== copa-1, Coatomer subunit alpha in Caenorhabditis elegans [Q9N4H7] ==

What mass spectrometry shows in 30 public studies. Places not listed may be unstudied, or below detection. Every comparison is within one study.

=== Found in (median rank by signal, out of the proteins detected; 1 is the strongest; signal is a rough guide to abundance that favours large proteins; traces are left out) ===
embryo [rank 190 of 1900 (1 study)]
larva [rank 280 of 3300 (1 study)]
whole animal [rank 380 of 4700 (4 studies, 210 to 420)]
young adult [rank 320 of 3000 (4 studies, 150 to 380)]
dauer larva [rank 360 of 3100 (1 study)]
L4 larva [rank 340 of 1700 (1 study)]
intestine [rank 420 of 2100 (1 study)]
whole organism [rank 680 of 4100 (6 studies, 390 to 840)]
whole body [rank 610 of 3300 (8 studies, middle half 460 to 960)]
gonad [rank 580 of 2500 (1 study)]
adult worm [rank 640 of 2100 (1 study)]
whole worm [rank 670 of 1400 (1 study)]

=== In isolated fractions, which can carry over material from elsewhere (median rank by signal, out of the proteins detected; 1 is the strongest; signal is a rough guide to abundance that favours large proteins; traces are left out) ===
whole animal, insoluble fraction [rank 210 of 3900 (1 study)]
whole-animal lysate, insoluble fraction [rank 190 of 2700 (1 study)]
whole animal, polysomes [rank 350 of 2900 (1 study)]
whole-animal lysate, soluble fraction [rank 510 of 4000 (1 study)]

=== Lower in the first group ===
added Sip1 vs no added chaperone [soluble fraction of lysate from non-synchronized hsp-17 deletion Caenorhabditis elegans heated at 37 °C]: 1.8× (n=4)

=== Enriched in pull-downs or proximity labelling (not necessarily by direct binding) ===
anti-Lys48-linked polyubiquitin IP vs anti-FLAG control IP [immunoprecipitates from wild-type Caenorhabditis elegans at day 5 of adulthood]: 16× (n=3)
GCN-1 pull-down vs N2 control [GFP-Trap pull-downs from Caenorhabditis elegans]: 4.3× (n=3)

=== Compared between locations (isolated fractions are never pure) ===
gonad vs intestine, tissue pooled from five worms [Caenorhabditis elegans]: 1.6× lower (n=4)